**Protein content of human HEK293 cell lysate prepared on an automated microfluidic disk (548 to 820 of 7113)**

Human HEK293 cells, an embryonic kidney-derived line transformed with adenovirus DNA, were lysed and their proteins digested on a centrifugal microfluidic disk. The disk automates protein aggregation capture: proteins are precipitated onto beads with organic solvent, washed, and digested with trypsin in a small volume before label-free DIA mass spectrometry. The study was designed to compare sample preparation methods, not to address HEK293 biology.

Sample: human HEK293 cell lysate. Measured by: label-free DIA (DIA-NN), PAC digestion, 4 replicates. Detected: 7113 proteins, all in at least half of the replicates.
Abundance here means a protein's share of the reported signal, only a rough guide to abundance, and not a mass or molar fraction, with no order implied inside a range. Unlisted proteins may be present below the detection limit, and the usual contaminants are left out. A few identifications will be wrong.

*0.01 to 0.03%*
- ABCE1
- ABCF1
- ABRACL
- ACADM
- ACO2
- ACTR1A
- AIMP1
- AIP
- ALDH2
- ALDH7A1
- ANP32E
- AP2B1
- ARF1
- ATAD3A
- ATP2A2
- ATP5F1C
- ATP5F1D
- ATP5ME
- ATP5PO
- ATP6V1A
- BPNT1
- BTF3L4
- BUB3
- BZW1
- CAD
- CAPN1
- CAPZB
- CBS
- CCDC124
- CDC5L
- CHCHD3
- CHD1
- CHLSN
- CHORDC1
- CHTOP
- CKMT1A
- CLIC4
- CLNS1A
- CLTB
- CMTR1
- CNN3
- CNPY2
- COPA
- COPB2
- CPSF6
- CTSD
- CTTN
- CYB5R3
- CYFIP1
- DARS1
- DBI
- DBN1
- DCTPP1
- DDB1
- DDT
- DDX1
- DDX19A
- DEK
- DENR
- DLD
- DNAJA2
- DNAJC7
- DNM1
- DR1
- DTYMK
- DUT
- EBNA1BP2
- EIF2S2
- EIF3B
- EIF3D
- EIF3F
- EIF3H
- EIF3J
- EIF4E
- EIF4EBP1
- EIF4G2
- EIF5
- ENAH
- ENO2
- ENSA
- EPHX1
- ERP29
- FABP5
- FAM50A
- FDPS
- FH
- FLNC
- FLOT2
- G3BP2
- GATD3B
- GGACT
- GLOD4
- GLRX3
- GLUD1
- GOT1
- GRHPR
- GSPT1
- H2AX
- HADHA
- HAT1
- HCFC1
- HK1
- HMGA2
- HNRNPUL2
- HSD17B8
- HSPB1
- HYOU1
- IPO4
- IPO7
- IRS4
- ISYNA1
- LAMP2
- LAP3
- LARP1
- LARP4
- LBR
- LMAN2
- LMNA
- LRRC47
- LSM14A
- LSM3
- LUC7L3
- MAP4
- MAPK1
- MARCKS
- MAZ
- MCM2
- MCM3
- MCM4
- MCM5
- MCM7
- MFAP1
- MKI67
- MRI1
- MRPL12
- MRPS14
- MTA2
- MTPAP
- MTPN
- MYBBP1A
- MYH10
- MYL12B
- NAXE
- NDUFA8
- NEFM
- NIPSNAP1
- NME1
- NOC3L
- NOP56
- NPEPPS
- NSFL1C
- NUTF2
- OLA1
- PABPC4
- PCBD1
- PCGF6
- PCNP
- PDAP1
- PDCD6IP
- PDLIM1
- PES1
- PFAS
- PGAM5
- PGLS
- PGP
- PHF5A
- PIN4
- PNKP
- PNN
- PNP
- PPFIA1
- PPIF
- PPM1G
- PPP1CA
- PPP1CB
- PPP1CC
- PPP1R14B
- PPP2CB
- PRDX5
- PRMT5
- PRPF8
- PRPSAP2
- PSIP1
- PSMA3
- PSMA5
- PSMA6
- PSMB4
- PSMB5
- PSMB7
- PSMC6
- PSMD6
- PSMD7
- PSMD8
- PSMF1
- PTRHD1
- PYCR2
- PYGL
- RAB1A
- RAB5C
- RAB8A
- RALY
- RANGAP1
- RARS1
- RBM4
- RBMX2
- RCN1
- RNPEP
- RPL36AL
- RRP36
- SAE1
- SAFB
- SARS1
- SCO1
- SDHB
- SEPTIN7
- SEPTIN9
- SERPINH1
- SF3A1
- SF3A2
- SF3A3
- SLC25A11
- SLC25A13
- SMC1A
- SMC3
- SNRNP200
- SNRPC
- SNRPD3
- SNU13
- SRI
- SRP72
- SRRM1
- SRRT
- SRSF10
- SRSF11
- STRAP
- STX12
- SUPT16H
- SUPT6H
- SURF4
- TBCB
- TCOF1
- THRAP3
- TIMM13
- TLN1
- TMA7
- TMED10
- TMEM109
- TMX1
- TNKS1BP1
- TOMM22
- TUBB2B
- TXNDC5
- TYMS
- U2AF2
- U2SURP
- UBA2
- UBE2V1
- UBQLN4
- UCHL3
- UCHL5
- USP5
- USP9X
- VARS1
- VCL
- VPS16
- WARS1
- WDR1
- WDR77
- XRN2
- YBX3
- ZNF384
- ZNF768
- ZRANB2